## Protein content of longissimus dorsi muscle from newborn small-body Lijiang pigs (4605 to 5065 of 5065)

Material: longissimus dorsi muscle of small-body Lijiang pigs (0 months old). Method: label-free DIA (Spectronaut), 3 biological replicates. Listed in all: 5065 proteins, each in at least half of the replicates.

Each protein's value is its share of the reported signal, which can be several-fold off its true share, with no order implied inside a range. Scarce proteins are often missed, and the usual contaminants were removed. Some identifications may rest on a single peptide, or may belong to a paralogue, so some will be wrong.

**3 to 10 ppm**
AAAS (aladin WD repeat nucleoporin); ABCD1 (ATP binding cassette subfamily D member 1); ACAP2 (ArfGAP with coiled-coil, ankyrin repeat and PH domains 2); ACTR1A (Alpha-centractin); AFAP1L1 (actin filament associated protein 1 like 1); AGBL1 (AGBL carboxypeptidase 1); AIDA (axin interactor, dorsalization associated); AKT3 (AKT serine/threonine kinase 3); ANKRD44 (ankyrin repeat domain 44); ANTXR1 (ANTXR cell adhesion molecule 1); ANTXR2 (ANTXR cell adhesion molecule 2); AQR (aquarius intron-binding spliceosomal factor); ARG2 (arginase 2); ARHGEF11 (Rho guanine nucleotide exchange factor 11); ARID1A (AT-rich interaction domain 1A); ARRB2 (arrestin beta 2); ATF7 (activating transcription factor 7); ATP1A3 (ATPase Na+/K+ transporting subunit alpha 3); BCAR1 (BCAR1 scaffold protein, Cas family member); BIRC6 (baculoviral IAP repeat containing 6); BLOC1S2 (biosis of lysosomal organelles complex 1 subunit 2); BRAP (BRCA1 associated protein); BRD4 (bromodomain containing 4); BYSL (bystin like).
C1QTNF3 (C1q and TNF related 3); C5 (complement C5); CADM3 (cell adhesion molecule 3); CCDC25 (coiled-coil domain containing 25); CCDC86 (coiled-coil domain containing 86); CCNYL1 (cyclin Y like 1); CDC40 (cell division cycle 40); CDC42BPB (CDC42 binding protein kinase beta); CDK2AP1 (cyclin dependent kinase 2 associated protein 1); CEP68 (centrosomal protein 68); CETN3 (centrin 3); CHD1L (chromodomain helicase DNA binding protein 1 like); CIAO2A (cytosolic iron-sulfur assembly component 2A); CLP1 (cleavage factor polyribonucleotide kinase subunit 1); CNOT3 (CCR4-NOT transcription complex subunit 3); CNST (consortin, connexin sorting protein); COBLL1 (cordon-bleu WH2 repeat protein like 1); COG2 (component of oligomeric golgi complex 2); COG4 (component of oligomeric golgi complex 4); COG8 (component of oligomeric golgi complex 8); CRABP2 (cellular retinoic acid binding protein 2); CRLS1 (cardiolipin synthase 1); CRTC3 (CREB regulated transcription coactivator 3); CSNK2A2 (casein kinase 2 alpha 2).
CST6 (cystatin E/M); CSTF1 (cleavage stimulation factor subunit 1); CTSA (cathepsin A); CUL7 (cullin 7); CWC27 (CWC27 spliceosome associated cyclophilin); DAB2IP (DAB2 interacting protein); DCHS1 (dachsous cadherin-related 1); DDX41 (DEAD-box helicase 41); DHX16 (Pre-mRNA-splicing factor ATP-dependent RNA helicase DHX16); DHX30 (DExH-box helicase 30); DMAP1 (DNA methyltransferase 1 associated protein 1); DNAJC10 (DnaJ heat shock protein family (Hsp40) member C10); DNMT3A (DNA methyltransferase 3 alpha); DOCK7 (dedicator of cytokinesis 7); DVL1 (dishevelled segment polarity protein 1); DYRK1A (dual specificity tyrosine phosphorylation regulated kinase 1A); ECE1 (endothelin converting enzyme 1); EFR3A (EFR3 homolog A); EIF2D (eukaryotic translation initiation factor 2D); EML3 (EMAP like 3); EMP3 (epithelial membrane protein 3); ENSSSCP00000003635.3; ENSSSCP00000009234.3; ENSSSCP00000010053.3.
ENSSSCP00000010838.3 (cytochrome c oxidase assembly factor 6); ENSSSCP00000021148.3; ENSSSCP00000022936.4; ENSSSCP00000026594.4 (cytochrome c oxidase assembly factor 1); ENSSSCP00000030558.3; ENSSSCP00000031159.2; ENSSSCP00000032358.2 (dual specificity phosphatase 13); ENSSSCP00000033210.3 (myosin phosphatase Rho interacting protein); ENSSSCP00000035995.2 (CAP-Gly domain containing linker protein 2); ENSSSCP00000039799.2; ENSSSCP00000042274.2 (microtubule actin crosslinking factor 1); ENSSSCP00000045839.2; ENSSSCP00000047594.3; ENSSSCP00000047683.2; ENSSSCP00000053992.2 (protein O-fucosyltransferase 2); ENSSSCP00000057344.2; ENSSSCP00000062056.1 (mitochondrial ribosomal protein L27); ENSSSCP00000062397.1; ENSSSCP00000075165.1; ENSSSCP00000078289.1; ENSSSCP00000079393.1; EPHB3 (EPH receptor B3); ERAL1 (Era like 12S mitochondrial rRNA chaperone 1); ERBB2 (erb-b2 receptor tyrosine kinase 2).
EXOSC3 (exosome component 3); EXOSC8 (exosome component 8); F11R (F11 receptor); FAM185A (family with sequence similarity 185 member A); FBP1 (Fructose-1,6-bisphosphatase 1); FBXO30 (F-box protein 30); FHIP1A (FHF complex subunit HOOK interacting protein 1A); FKBP14 (FKBP prolyl isomerase 14); FRYL (FRY like transcription coactivator); GATAD2A (GATA zinc finger domain containing 2A); GFM2 (GTP dependent ribosome recycling factor mitochondrial 2); GGA2 (golgi associated, gamma adaptin ear containing, ARF binding protein 2); GPRC5C (G protein-coupled receptor class C group 5 member C); GRK5 (G protein-coupled receptor kinase 5); GTDC1 (glycosyltransferase like domain containing 1); GTF2E1 (general transcription factor IIE subunit 1); GTF3C4 (ral transcription factor IIIC subunit 4); GTPBP4 (GTP binding protein 4); GUCY1A1 (guanylate cyclase 1 soluble subunit alpha 1); HAT1 (histone acetyltransferase 1); HDAC1 (histone deacetylase 1); HEXIM1 (HEXIM P-TEFb complex subunit 1); HMG20A (high mobility group 20A); HOXD1 (homeobox D1).
HSD17B11 (hydroxysteroid 17-beta dehydrogenase 11); HSPA4L (heat shock protein family A (Hsp70) member 4 like); IGF2BP3 (insulin like growth factor 2 mRNA binding protein 3); IGSF8 (immunoglobulin superfamily member 8); INTS1 (integrator complex subunit 1); INTS3 (integrator complex subunit 3); INTS9 (integrator complex subunit 9); ITGB3 (integrin subunit beta 3); ITSN2 (intersectin 2); KDELR1 (KDEL endoplasmic reticulum protein retention receptor 1); KIAA0513; KIFBP (kinesin family binding protein); KRT19 (keratin 19); KXD1 (KxDL motif containing 1); LPIN1 (lipin 1); LRRC14 (leucine rich repeat containing 14); LTN1 (listerin E3 ubiquitin protein ligase 1); MAP1A (microtubule associated protein 1A); MAP2 (microtubule associated protein 2); MAP4K5 (mitogen-activated protein kinase kinase kinase kinase 5); MED24 (mediator complex subunit 24); MED8 (mediator complex subunit 8); METTL17 (methyltransferase like 17); MIB1 (MIB E3 ubiquitin protein ligase 1).
MLF2 (myeloid leukemia factor 2); MLST8 (MTOR associated protein, LST8 homolog); MORC3 (MORC family CW-type zinc finger 3); MPDZ (multiple PDZ domain crumbs cell polarity complex component); MPZL1 (myelin protein zero like 1); NAALADL2 (N-acetylated alpha-linked acidic dipeptidase like 2); NCK2 (NCK adaptor protein 2); NCOR1 (nuclear receptor corepressor 1); NEBL (nebulette); NEDD1 (NEDD1 gamma-tubulin ring complex targeting factor); NOPCHAP1 (NOP protein chaperone 1); NQO1 (NAD(P)H quinone dehydrogenase 1); NRDC (nardilysin convertase); NSUN5 (NOP2/Sun RNA methyltransferase 5); NUB1 (negative regulator of ubiquitin like proteins 1); OARD1 (O-acyl-ADP-ribose deacylase 1); OTUD7A (OTU deubiquitinase 7A); OXLD1 (oxidoreductase like domain containing 1); P3H4 (prolyl 3-hydroxylase family member 4 (inactive)); PAG1 (phosphoprotein membrane anchor with glycosphingolipid microdomains 1); PAPOLA (poly(A) polymerase alpha); PAXIP1 (PAX interacting protein 1); PCDHGA4 (protocadherin gamma subfamily A, 4); PCK2 (phosphoenolpyruvate carboxykinase 2, mitochondrial).
PEBP4 (phosphatidylethanolamine binding protein 4); PECR (peroxisomal trans-2-enoyl-CoA reductase); PEDS1 (plasmanylethanolamine desaturase 1); PES1 (pescadillo ribosomal biosis factor 1); PGAP1 (post-GPI attachment to proteins inositol deacylase 1); PKP4 (plakophilin 4); PLCE1 (phospholipase C epsilon 1); PLCL1 (phospholipase C like 1 (inactive)); PLOD2 (procollagen-lysine,2-oxoglutarate 5-dioxygenase 2); PML (PML nuclear body scaffold); POLR2M (RNA polymerase II subunit M); POU2F1 (POU class 2 homeobox 1); PPIG (peptidylprolyl isomerase G); PPP1R10 (Serine/threonine-protein phosphatase 1 regulatory subunit 10); PPP1R11 (protein phosphatase 1 regulatory inhibitor subunit 11); PPWD1 (peptidylprolyl isomerase domain and WD repeat containing 1); PRKAG3 (protein kinase AMP-activated non-catalytic subunit gamma 3); PRMT9 (protein arginine methyltransferase 9); PWP1 (PWP1 homolog, endonuclein); PXK (PX domain containing serine/threonine kinase like); QRSL1 (glutaminyl-tRNA amidotransferase subunit QRSL1); RBM12B (RNA binding motif protein 12B); RBM38 (RNA binding motif protein 38); RBM7 (RNA binding motif protein 7).
RBPMS (RNA binding protein, mRNA processing factor); RBSN (rabenosyn, RAB effector); RCOR3 (REST corepressor 3); RELL1 (RELT like 1); REPS2 (RALBP1 associated Eps domain containing 2); RFTN2 (raftlin family member 2); RHOJ (ras homolog family member J); RICTOR (RPTOR independent companion of MTOR complex 2); RMND1 (required for meiotic nuclear division 1 homolog); RNF214 (ring finger protein 214); ROCK1 (Rho associated coiled-coil containing protein kinase 1); RPAP1 (RNA polymerase II associated protein 1); RPF2 (ribosome production factor 2 homolog); RPRD1A (regulation of nuclear pre-mRNA domain containing 1A); RPTOR (regulatory associated protein of MTOR complex 1); RSF1 (remodeling and spacing factor 1); S100A4 (S100 calcium binding protein A4); SAFB2 (scaffold attachment factor B2); SAMHD1 (SAM and HD domain containing deoxynucleoside triphosphate triphosphohydrolase 1); SCAF4 (SR-related CTD associated factor 4); SELENOW (selenoprotein W); SERINC1 (serine incorporator 1); SERPINB9 (serpin family B member 9); SESTD1 (SEC14 and spectrin domain containing 1).
SETD1A (SET domain containing 1A, histone lysine methyltransferase); SGSH (N-sulfoglucosamine sulfohydrolase); SH3PXD2A (SH3 and PX domains 2A); SHOC2 (SHOC2 leucine rich repeat scaffold protein); SIK3 (SIK family kinase 3); SIKE1 (suppressor of IKBKE 1); SLC1A3 (solute carrier family 1 member 3); SLC30A1 (solute carrier family 30 member 1); SLC4A1AP (solute carrier family 4 member 1 adaptor protein); SLC7A6OS (solute carrier family 7 member 6 opposite strand); SMIM11 (small integral membrane protein 11); SMIM4 (small integral membrane protein 4); SNCA (synuclein alpha); SNX7 (sorting nexin 7); SPARCL1 (SPARC like 1); SPINDOC (spindlin interactor and repressor of chromatin binding); SPTLC2 (serine palmitoyltransferase long chain base subunit 2); SRPK1 (SRSF protein kinase 1); SS18 (SS18 subunit of BAF chromatin remodeling complex); STAB1 (stabilin 1); STAG2 (stromal antigen 2); STEEP1 (STING1 ER exit protein 1); STX18 (syntaxin 18); STX1B (syntaxin 1B).
STX2 (syntaxin 2); SUMF2 (sulfatase modifying factor 2); TBC1D5 (TBC1 domain family member 5); TCN2 (transcobalamin 2); TDRD3 (tudor domain containing 3); TEFM (transcription elongation factor, mitochondrial); TEX10 (testis expressed 10); TFIP11 (Tuftelin-interacting protein 11); TGFBR3 (transforming growth factor beta receptor 3); TIA1 (TIA1 cytotoxic granule associated RNA binding protein); TIGAR (TP53 induced glycolysis regulatory phosphatase); TIMM17B (translocase of inner mitochondrial membrane 17B); TIMP2 (TIMP metallopeptidase inhibitor 2); TJP2 (tight junction protein 2); TMEM231 (transmembrane protein 231); TMEM41B (transmembrane protein 41B); TNFAIP2 (TNF alpha induced protein 2); TNIP1 (TNFAIP3 interacting protein 1); TP53BP1 (tumor protein p53 binding protein 1); TRAF2 (TNF receptor associated factor 2); TRAK1 (trafficking kinesin protein 1); TRIM3 (tripartite motif containing 3); TRIQK (triple QxxK/R motif containing); TSEN34 (tRNA splicing endonuclease subunit 34).
TSPO (translocator protein); TSTD1 (thiosulfate sulfurtransferase like domain containing 1); TTL (Tubulin--tyrosine ligase); TUBGCP4 (tubulin gamma complex associated protein 4); TWF1 (twinfilin actin binding protein 1); TXLNG (taxilin gamma); UBE2G2 (ubiquitin conjugating enzyme E2 G2); UBE2L6 (ubiquitin conjugating enzyme E2 L6); UCP2 (uncoupling protein 2); UGGT2 (UDP-glucose glycoprotein glucosyltransferase 2); UNK (unk zinc finger); USP4 (ubiquitin specific peptidase 4); UTP15 (UTP15 small subunit processome component); UTP4 (UTP4 small subunit processome component); VEZF1 (vascular endothelial zinc finger 1); VPS18 (VPS18 core subunit of CORVET and HOPS complexes); VPS41 (VPS41 subunit of HOPS complex); WAC (WW domain containing adaptor with coiled-coil); WDR3 (WD repeat domain 3); WNK2 (WNK lysine deficient protein kinase 2); YES1 (YES proto-onco 1, Src family tyrosine kinase); YIPF6 (Yip1 domain family member 6); YLPM1 (YLP motif containing 1); YY1 (YY1 transcription factor).
ZFAND1 (zinc finger AN1-type containing 1); ZMYND8 (zinc finger MYND-type containing 8); ZNF503 (zinc finger protein 503).

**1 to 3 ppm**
AATF (apoptosis antagonizing transcription factor); ABAT (4-aminobutyrate aminotransferase); ABHD4 (abhydrolase domain containing 4, N-acyl phospholipase B); ADAM17 (ADAM metallopeptidase domain 17); ADAM9 (ADAM metallopeptidase domain 9); ADGRG1 (adhesion G protein-coupled receptor G1); ALG3 (ALG3 alpha-1,3- mannosyltransferase); ANGEL2 (angel homolog 2); ANKRD13A (ankyrin repeat domain 13A); ANKRD27 (ankyrin repeat domain 27); ARL6IP4 (ADP ribosylation factor like GTPase 6 interacting protein 4); ASB2 (ankyrin repeat and SOCS box containing 2); ATRX (ATRX chromatin remodeler); BORCS6 (BLOC-1 related complex subunit 6); BRD3 (bromodomain containing 3); C2 (complement C2); C6orf136 (chromosome 6 open reading frame 136); CAMK1D (calcium/calmodulin dependent protein kinase ID); CCDC28A (coiled-coil domain containing 28A); CCDC51 (coiled-coil domain containing 51); CCM2 (CCM2 scaffold protein); CD82 (CD82 molecule); CDC42EP2 (CDC42 effector protein 2); CDK9 (cyclin dependent kinase 9).
CDKN2AIPNL (CDKN2A interacting protein N-terminal like); CHAC2 (ChaC glutathione specific gamma-glutamylcyclotransferase 2); COL16A1 (collagen type XVI alpha 1 chain); CSF1R (colony stimulating factor 1 receptor); DAXX (death domain associated protein); DENND6A (DENN domain containing 6A); DHRS1 (dehydrogenase/reductase 1); DHX32 (DEAH-box helicase 32 (putative)); DHX8 (DEAH-box helicase 8); DPF2 (double PHD fingers 2); DPF3 (double PHD fingers 3); DPH6 (diphthamine biosynthesis 6); EBNA1BP2 (EBNA1 binding protein 2); EIPR1 (EARP complex and GARP complex interacting protein 1); ENSSSCP00000000205.4; ENSSSCP00000001298.6; ENSSSCP00000003097.3; ENSSSCP00000005633.4; ENSSSCP00000007308.3; ENSSSCP00000007465.4 (integrator complex subunit 10); ENSSSCP00000007789.5 (erythrocyte membrane protein band 4.1 like 1); ENSSSCP00000012989.4; ENSSSCP00000016586.4 (SLIT-ROBO Rho GTPase activating protein 2); ENSSSCP00000018167.4.
ENSSSCP00000019921.3; ENSSSCP00000037262.2; ENSSSCP00000044694.1; ENSSSCP00000046231.2; ENSSSCP00000055900.1 (H2B clustered histone 21); ENSSSCP00000065195.1; ENSSSCP00000075843.1 (matrix remodeling associated 7); ENSSSCP00000077067.1; EPHA2 (EPH receptor A2); EPHB2 (EPH receptor B2); FBN3 (fibrillin 3); FER (FER tyrosine kinase); FIBP (FGF1 intracellular binding protein); GAP43 (growth associated protein 43); GCLC (glutamate-cysteine ligase catalytic subunit); GEMIN4 (gem nuclear organelle associated protein 4); GORASP1 (golgi reassembly stacking protein 1); GPATCH11 (G-patch domain containing 11); HBM (hemoglobin subunit mu); HDAC5 (histone deacetylase 5); ILRUN (inflammation and lipid regulator with UBA-like and NBR1-like domains); INTS14 (integrator complex subunit 14); IPO8 (importin 8); KATNB1 (katanin regulatory subunit B1).
KIF5C (kinesin family member 5C); KLHDC3 (kelch domain containing 3); LOXL3 (lysyl oxidase like 3); MAD2L1BP (MAD2L1 binding protein); MALSU1 (mitochondrial assembly of ribosomal large subunit 1); MAPK7 (mitogen-activated protein kinase 7); MCM6 (minichromosome maintenance complex component 6); MDC1 (mediator of DNA damage checkpoint 1); MED11 (mediator complex subunit 11); MED12 (mediator complex subunit 12); MED23 (mediator complex subunit 23); MEST (mesoderm specific transcript); METTL13 (methyltransferase 13, eEF1A lysine and N-terminal methyltransferase); MGST1 (Microsomal glutathione S-transferase 1); MIB2 (MIB E3 ubiquitin protein ligase 2); MINK1 (misshapen like kinase 1); MINPP1 (multiple inositol-polyphosphate phosphatase 1); MTSS2 (MTSS I-BAR domain containing 2); MYLK3 (myosin light chain kinase 3); NAA35 (N-alpha-acetyltransferase 35, NatC auxiliary subunit); NOP53 (NOP53 ribosome biosis factor); NOTCH2 (notch receptor 2); NUDT22 (nudix hydrolase 22); OAS2 (2'-5'-oligoadenylate synthetase 2).
OLFM1 (olfactomedin 1); PALD1 (phosphatase domain containing paladin 1); PAWR (pro-apoptotic WT1 regulator); PDCD11 (programmed cell death 11); PDSS2 (decaprenyl diphosphate synthase subunit 2); PHACTR2 (phosphatase and actin regulator 2); PKLR (pyruvate kinase L/R); PLAT (plasminogen activator, tissue type); PLCG2 (phospholipase C gamma 2); PLXNA4 (plexin A4); POLD2 (DNA polymerase delta 2, accessory subunit); PRKDC (protein kinase, DNA-activated, catalytic subunit); PRRC2A (proline rich coiled-coil 2A); PSMB8 (proteasome 20S subunit beta 8); PTS (6-pyruvoyltetrahydropterin synthase); RBM28 (RNA binding motif protein 28); RFESD (Rieske Fe-S domain containing); RRP36; SARAF (store-operated calcium entry associated regulatory factor); SCO2 (synthesis of cytochrome C oxidase 2); SCRIB (scribble planar cell polarity protein); SEPSECS (Sep (O-phosphoserine) tRNA:Sec (selenocysteine) tRNA synthase); SLC8A3 (solute carrier family 8 member A3); SLC9B2 (solute carrier family 9 member B2).
SMG1 (SMG1 nonsense mediated mRNA decay associated PI3K related kinase); SNX16 (sorting nexin 16); SP2 (Sp2 transcription factor); SPATA20 (spermatosis associated 20); SPP2 (secreted phosphoprotein 2); SSC5D (scavenger receptor cysteine rich family member with 5 domains); SSNA1 (SS nuclear autoantigen 1); TCF4 (transcription factor 4); THOC5 (THO complex 5); THOC7 (THO complex 7); TNRC6B (trinucleotide repeat containing adaptor 6B); TNS3 (tensin 3); TRRAP (transformation/transcription domain associated protein); TSC1 (TSC complex subunit 1); TSPAN7 (tetraspanin 7); TSR2 (TSR2 ribosome maturation factor); UBA52 (ubiquitin A-52 residue ribosomal protein fusion product 1); UBLCP1 (ubiquitin like domain containing CTD phosphatase 1); UBR7 (ubiquitin protein ligase E3 component n-recognin 7); UCK2 (uridine-cytidine kinase 2); UROS (uroporphyrinogen III synthase); USP38 (ubiquitin specific peptidase 38); VIRMA (vir like m6A methyltransferase associated); VPS50 (VPS50 subunit of EARP/GARPII complex).
WDR81 (WD repeat domain 81); WFDC2 (WAP four-disulfide core domain protein 2); XAB2 (XPA binding protein 2); YBX2 (Y-box binding protein 2); ZC3H18 (zinc finger CCCH-type containing 18); ZHX3 (zinc fingers and homeoboxes 3).

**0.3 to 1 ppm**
ADCY9 (adenylate cyclase 9); ARG1 (Arginase-1); ARL2BP (ADP ribosylation factor like GTPase 2 binding protein); BMS1 (BMS1 ribosome biosis factor); C2orf76 (chromosome 15 C2orf76 homolog); CALCRL (calcitonin receptor like receptor); CASC3 (CASC3 exon junction complex subunit); EHMT1 (euchromatic histone lysine methyltransferase 1); ENSSSCP00000003044.3; OCRL (OCRL inositol polyphosphate-5-phosphatase); POLR1A (RNA polymerase I subunit A); RANBP6 (RAN binding protein 6); SEC31B (SEC31 homolog B, COPII coat complex component); SMC6 (structural maintenance of chromosomes 6); SORT1 (sortilin 1); SURF6 (surfeit 6); TEAD4 (TEA domain transcription factor 4); VGLL2 (vestigial like family member 2); ZNF330 (zinc finger protein 330).

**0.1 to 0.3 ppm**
DOP1A (DOP1 leucine zipper like protein A).